# LOC100192060 (Blue fluorescent1), Zea mays [K7WHC8]

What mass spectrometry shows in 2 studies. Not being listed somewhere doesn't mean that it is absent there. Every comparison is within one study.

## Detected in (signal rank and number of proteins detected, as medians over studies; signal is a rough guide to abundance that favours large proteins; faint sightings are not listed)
  root; rank 810 of 5200 (1 study)
  leaf; rank 770 of 1500 (1 study)

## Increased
  PEG osmotic stress vs control in sensitive line [leaves of popcorn maize seedlings of the osmotic-sensitive inbred line 1877-3]: 2.5-fold (n=3)